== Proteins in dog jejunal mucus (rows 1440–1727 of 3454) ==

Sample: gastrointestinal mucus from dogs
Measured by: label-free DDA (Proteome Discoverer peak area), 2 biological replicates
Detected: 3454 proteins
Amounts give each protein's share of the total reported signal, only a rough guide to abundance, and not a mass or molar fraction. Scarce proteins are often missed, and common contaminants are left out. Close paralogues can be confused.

Symbol	Description	Abundance (ppm)
DCUN1D1	DCN1-like protein	42
NAMPT	Nicotinamide phosphoribosyltransferase	42
RIPK4	Receptor interacting serine/threonine kinase 4	42
HNF4G	Hepatocyte nuclear factor 4 gamma	42
AIFM2	Apoptosis inducing factor mitochondria associated 2	41
MPC2	Mitochondrial pyruvate carrier	41
DLA-DQA1	Ig-like domain-containing protein	41
NT5C3B	5'-nucleotidase	41
FAM162A	Family with sequence similarity 162 member A	41
INPP1	Inositol polyphosphate-1-phosphatase	41
LARP1	La ribonucleoprotein domain family member 1	41
CERS2	Ceramide synthase 2	41
STARD10	StAR related lipid transfer domain containing 10	41
MAT2B	Methionine adenosyltransferase 2 subunit beta	41
OLFM4	Olfactomedin 4	41
RTN4	Reticulon	40
C1H9orf64	Queuosine salvage protein	40
RNPS1	RNA binding protein with serine rich domain 1	40
NAXE	NAD(P)H-hydrate epimerase	40
AP1S1	AP complex subunit sigma	40
TARDBP	TAR DNA binding protein	40
ITPA	Inosine triphosphate pyrophosphatase	40
PPM1A	Protein phosphatase, Mg2+/Mn2+ dependent 1A	40
AGMO	Alkylglycerol monooxygenase	40
CSDE1	Cold shock domain containing E1	40
CACYBP	Calcyclin binding protein	40
VPS28	Vacuolar protein sorting-associated protein 28 homolog	40
GGH	Folate gamma-glutamyl hydrolase	40
CYP1A1	Cytochrome P450 1A1	40
PPT1	Palmitoyl-protein thioesterase 1	40
MSRA	Methionine sulfoxide reductase A	40
CCDC88C	Coiled-coil domain containing 88C	39
RTCA	RNA 3'-terminal phosphate cyclase	39
SELENOT	Selenoprotein T	39
STXBP2	Syntaxin-binding protein 2	39
FAM118B	Family with sequence similarity 118 member B	39
MTX1	Metaxin 1	39
A0A5F4CFV9	PX domain-containing protein	39
PDCD4	Programmed cell death 4	39
FAHD1	Fumarylacetoacetate hydrolase domain containing 1	39
NFKB1	Nuclear factor NF-kappa-B p105 subunit	39
EIF4G2	Eukaryotic translation initiation factor 4 gamma 2	39
MRPL40	Mitochondrial ribosomal protein L40	39
LRBA	LPS responsive beige-like anchor protein	39
TOP2B	DNA topoisomerase 2	39
NDUFB8	NADH:ubiquinone oxidoreductase subunit B8	39
GPHN	Molybdopterin molybdenumtransferase	39
A0A5F4CRU2	Ig-like domain-containing protein	39
E2QUJ4	Cleavage and polyadenylation specificity factor subunit 5	39
ILK	Integrin linked kinase	39
MYO1E	Myosin IE	38
PSME3	Proteasome activator subunit 3	38
NAP1L4	Nucleosome assembly protein 1 like 4	38
SERPINB5	Serpin family B member 5	38
TM9SF4	Transmembrane 9 superfamily member	38
PRKAR2B	Protein kinase cAMP-dependent type II regulatory subunit beta	38
EIF3F	Eukaryotic translation initiation factor 3 subunit F	38
MIA3	MIA SH3 domain ER export factor 3	38
FUT5	Glyco_tran_10_N domain-containing protein	38
TECR	Trans-2,3-enoyl-CoA reductase	38
LSP1	Lymphocyte specific protein 1	38
DDHD2	DDHD domain containing 2	38
HNRNPUL1	Heterogeneous nuclear ribonucleoprotein U like 1	38
A0A5F4BUQ1	DHFR domain-containing protein	38
EIF4E	Eukaryotic translation initiation factor 4E	38
GPR107	G protein-coupled receptor 107	38
NT5C3A	5'-nucleotidase	38
SRPRB	SRP receptor subunit beta	38
SRSF10	Serine and arginine rich splicing factor 10	38
XPO1	Exportin 1	38
PDLIM5	PDZ and LIM domain 5	38
CHMP4C	Charged multivesicular body protein 4C	37
VPS4B	Vacuolar protein sorting 4 homolog B	37
PSMD5	Uncharacterized protein	37
MOB1A	MOB kinase activator 1A	37
J9P2T7	Uncharacterized protein	37
PLPBP	Pyridoxal phosphate homeostasis protein	37
LMO7	LIM domain 7	37
PSMD4	Proteasome 26S subunit, non-ATPase 4	37
FAM98A	Family with sequence similarity 98 member A	37
VPS4A	Uncharacterized protein	37
TOM1	Target of myb1 membrane trafficking protein	36
ADAM10	ADAM metallopeptidase domain 10	36
TJP3	Tight junction protein ZO-3	36
SUN1	Sad1 and UNC84 domain containing 1	36
IPO7	Importin 7	36
VPS37B	VPS37B subunit of ESCRT-I	36
MYO18A	Myosin XVIIIA	36
ARMCX3	Armadillo repeat containing X-linked 3	36
TIAL1	TIA1 cytotoxic granule associated RNA binding protein like 1	36
NDUFB5	NADH:ubiquinone oxidoreductase subunit B5	36
UPF1	UPF1 RNA helicase and ATPase	36
F11R	F11 receptor	36
STK24	Serine/threonine kinase 24	35
CD82	Tetraspanin	35
VAMP8	Vesicle associated membrane protein 8	35
A0A5F4CMW1	V-SNARE coiled-coil homology domain-containing protein	35
MYO1F	Myosin IF	35
PSMD2	26S proteasome non-ATPase regulatory subunit 2	35
A0A5F4CBB9	Uncharacterized protein	35
EIF4B	Eukaryotic translation initiation factor 4B	35
STAT3	Signal transducer and activator of transcription	35
TIA1	TIA1 cytotoxic granule associated RNA binding protein	35
PABPC1L	Polyadenylate-binding protein	35
MYLK	Myosin light chain kinase	35
ITM2B	Integral membrane protein 2B	35
SH3GL2	SH3 domain containing GRB2 like 2, endophilin A1	35
CUL4A	Cullin 4A	35
AP3B1	AP-3 complex subunit beta	35
HDAC1	Histone deacetylase 1	35
EML4	EMAP like 4	35
CYRIA	Family with sequence similarity 49 member A	35
CRKL	CRK like proto-oncogene, adaptor protein	35
LUC7L3	LUC7 like 3 pre-mRNA splicing factor	35
UFC1	Ubiquitin-fold modifier conjugating enzyme 1	34
DRG1	Developmentally regulated GTP binding protein 1	34
RPIA	Uncharacterized protein	34
HNF1A	HNF1 homeobox A	34
BTF3	Transcription factor BTF3	34
ATP6V1E1	Uncharacterized protein	34
PRPSAP1	Phosphoribosyl pyrophosphate synthetase associated protein 1	34
EIF3M	Eukaryotic translation initiation factor 3 subunit M	34
RPL30	Ribosomal_L7Ae domain-containing protein	34
SNRPD1	Small nuclear ribonucleoprotein Sm D1	34
LYRM7	LYR motif containing 7	34
CHMP6	Charged multivesicular body protein 6	34
LLGL2	LLGL scribble cell polarity complex component 2	34
SLC25A1	Solute carrier family 25 member 1	34
UNC45A	Unc-45 myosin chaperone A	34
NCSTN	Ncstrn_small domain-containing protein	33
ATP6V1H	V-type proton ATPase subunit H	33
LGALS3	Galectin	33
GIMAP1	GTPase, IMAP family member 1	33
COPS4	COP9 signalosome subunit 4	33
RHEB	Ras homolog, mTORC1 binding	33
UBTF	Upstream binding transcription factor	33
KNG1	Kininogen 1	33
GYG1	Glycogenin 1	33
HAGH	Hydroxyacylglutathione hydrolase	33
KCTD12	Potassium channel tetramerization domain containing 12	33
EIF1B	Eukaryotic translation initiation factor 1B	33
MBD2	Methyl-CpG binding domain protein 2	33
TIMM44	Mitochondrial import inner membrane translocase subunit TIM44	33
SOD1	Superoxide dismutase	33
TARS2	Threonyl-tRNA synthetase 2, mitochondrial	33
AP2S1	AP complex subunit sigma	33
PLSCR1	Phospholipid scramblase	33
UFM1	Ubiquitin fold modifier 1	33
TRPM4	Transient receptor potential cation channel subfamily M member 4	33
CNP	2',3'-cyclic nucleotide 3' phosphodiesterase	33
FUCA1	Alpha-L-fucosidase	33
MRPS36	Mitochondrial ribosomal protein S36	33
RBM25	RNA binding motif protein 25	32
MPP5	MAGUK p55 subfamily member 5	32
IARS1	Isoleucyl-tRNA synthetase	32
NIBAN2	Niban apoptosis regulator 2	32
PMPCB	Peptidase, mitochondrial processing beta subunit	32
C1H19orf12	Chromosome 1 C19orf12 homolog	32
MRPL27	Mitochondrial ribosomal protein L27	32
CASP6	Caspase 6	32
LAMTOR3	Late endosomal/lysosomal adaptor, MAPK and MTOR activator 3	32
BZW2	Basic leucine zipper and W2 domains 2	32
WDR61	WD repeat domain 61	32
FAH	Fumarylacetoacetase	32
TRIM25	Tripartite motif containing 25	32
ALAD	Delta-aminolevulinic acid dehydratase	31
PRKAG2	Protein kinase AMP-activated non-catalytic subunit gamma 2	31
ENPP6	Ectonucleotide pyrophosphatase/phosphodiesterase 6	31
RIN2	Ras and Rab interactor 2	31
ALYREF	Aly/REF export factor	31
CSNK1A1	Casein kinase 1 alpha 1	31
ALDH5A1	Succinate-semialdehyde dehydrogenase	31
B4GALT1	Beta-1,4-galactosyltransferase 1	31
COPS2	COP9 signalosome subunit 2	31
UBE2V1	Ubiquitin conjugating enzyme E2 V1	31
ATP6V0A1	V-type proton ATPase subunit a	31
G3BP2	G3BP stress granule assembly factor 2	31
GPS1	G protein pathway suppressor 1	31
CD47	CD47 molecule	31
DUSP3	Dual specificity protein phosphatase	31
KRTCAP3	Keratinocyte associated protein 3	31
NOP56	NOP56 ribonucleoprotein	31
RIPK3	Protein kinase domain-containing protein	31
TTN	Titin	31
NDUFB9	NADH:ubiquinone oxidoreductase subunit B9	31
LACTB2	Lactamase beta 2	31
ITPK1	Inositol-tetrakisphosphate 1-kinase	30
TSN	Translin	30
GNPNAT1	Glucosamine 6-phosphate N-acetyltransferase	30
SPTLC2	Serine palmitoyltransferase long chain base subunit 2	30
LPP	LIM domain containing preferred translocation partner in lipoma	30
GSS	Glutathione synthetase	30
ERO1A	Endoplasmic reticulum oxidoreductase 1 alpha	30
GFM1	Elongation factor G, mitochondrial	30
BCKDK	Protein-serine/threonine kinase	30
EIF3K	Eukaryotic translation initiation factor 3 subunit K	30
ERMP1	Endoplasmic reticulum metallopeptidase 1	30
GBP1	Guanylate binding protein 1	30
FXR1	FMR1 autosomal homolog 1	30
AP3S1	Adaptor related protein complex 3 subunit sigma 1	30
MYO5B	Myosin VB	30
PPP2R5C	Serine/threonine-protein phosphatase 2A 56 kDa regulatory subunit	30
PRKACB	Protein kinase cAMP-activated catalytic subunit beta	30
EIF3I	Eukaryotic translation initiation factor 3 subunit I	29
DDX6	DEAD-box helicase 6	29
APIP	Methylthioribulose-1-phosphate dehydratase	29
MICU1	Mitochondrial calcium uptake 1	29
PITRM1	Pitrilysin metallopeptidase 1	29
CZIB	CXXC motif containing zinc binding protein	29
SLIRP	SRA stem-loop interacting RNA binding protein	29
BAIAP2L1	BAI1 associated protein 2 like 1	29
MYBBP1A	MYB binding protein 1a	29
ACACA	Acetyl-CoA carboxylase alpha	29
KPNA4	Importin subunit alpha	29
EPN1	Epsin 1	29
ANO10	Anoctamin	29
CHD4	Chromodomain helicase DNA binding protein 4	29
IGBP1	Immunoglobulin binding protein 1	29
GGT1	Uncharacterized protein	29
DPYSL2	Dihydropyrimidinase like 2	29
NHLRC2	NHL repeat containing 2	29
MAPK14	Mitogen-activated protein kinase	29
NAGA	Alpha-galactosidase	29
MRPL46	Mitochondrial ribosomal protein L46	29
PAFAH1B3	Platelet activating factor acetylhydrolase 1b catalytic subunit 3	29
MRPL37	Mitochondrial ribosomal protein L37	28
EML2	EMAP like 2	28
EIF2S2	Eukaryotic translation initiation factor 2 subunit beta	28
SLC26A3	Chloride anion exchanger	28
MMUT	Methylmalonyl-CoA mutase	28
SRP54	Signal recognition particle 54 kDa protein	28
LOC478196	Peptidase S1 domain-containing protein	28
FGB	Fibrinogen beta chain	28
HDAC2	Histone deacetylase 2	28
MOGAT3	Acyltransferase	28
WDR87	WD repeat domain 87	28
CYFIP2	Cytoplasmic FMR1 interacting protein 2	28
SAMM50	SAMM50 sorting and assembly machinery component	28
G6PD	Glucose-6-phosphate 1-dehydrogenase	28
J9NUE0	DnaJ_C domain-containing protein	28
NELFCD	Negative elongation factor complex member C/D	28
TRAPPC4	Trafficking protein particle complex subunit	28
SNX4	Sorting nexin 4	28
PRKCA	Protein kinase C	28
COQ4	Ubiquinone biosynthesis protein COQ4 homolog, mitochondrial	28
SNRPA1	Small nuclear ribonucleoprotein polypeptide A'	28
CAPN2	Calpain 2	28
NT5DC1	5'-nucleotidase domain containing 1	28
PRKG2	cGMP-dependent protein kinase	28
MAPK9	Mitogen-activated protein kinase	28
CPSF6	Cleavage and polyadenylation specific factor 6	28
SRC	Tyrosine-protein kinase	27
MRPL9	RIBOSOMAL_L9 domain-containing protein	27
PKP2	Plakophilin 2	27
PPP6C	Serine/threonine-protein phosphatase	27
SYPL1	Synaptophysin like 1	27
RAB21	RAB21, member RAS oncogene family	27
ALDH7A1	Aldehyde dehydrogenase 7 family member A1	27
MGAT1	Mannosyl (alpha-1,3-)-glycoprotein beta-1,2-N-acetylglucosaminyltransferase	27
EIF2A	Eukaryotic translation initiation factor 2A	27
CLPTM1	CLPTM1 regulator of GABA type A receptor forward trafficking	27
ANKS4B	Ankyrin repeat and sterile alpha motif domain containing 4B	27
MAPRE3	Microtubule associated protein RP/EB family member 3	27
RPRD1B	Regulation of nuclear pre-mRNA domain containing 1B	27
GTF2E1	General transcription factor IIE subunit 1	27
SLC46A1	Solute carrier family 46 member 1	27
CLUH	Clustered mitochondria protein homolog	27
FARSB	Phenylalanyl-tRNA synthetase subunit beta	27
LSM6	LSM6 homolog, U6 small nuclear RNA and mRNA degradation associated	27
AGPS	Alkylglycerone-phosphate synthase	27
ACOX3	Acyl-coenzyme A oxidase	27
ENDOG	Endonuclease G	27
SPO11	SPO11 initiator of meiotic double stranded breaks	27
MAGT1	Magnesium transporter 1	27
CDK20	Cyclin dependent kinase 20	26
SMARCA4	SWI/SNF related, matrix associated, actin dependent regulator of chromatin, subfamily a, member 4	26
DHRS7B	Dehydrogenase/reductase 7B	26
STX7	Syntaxin 7	26
LOC100856570	Trifunctional purine biosynthetic protein adenosine-3	26
AADAC	Arylacetamide deacetylase	26
STAU1	Staufen double-stranded RNA binding protein 1	26
PTBP3	Polypyrimidine tract binding protein 3	26
COASY	Coenzyme A synthase	26
PDK3	Protein-serine/threonine kinase	26
ACOT13	Acyl-CoA thioesterase 13	26
PSPC1	Paraspeckle component 1	26
SETD3	Protein-histidine N-methyltransferase	26
UAP1	UDP-N-acetylglucosamine pyrophosphorylase 1	26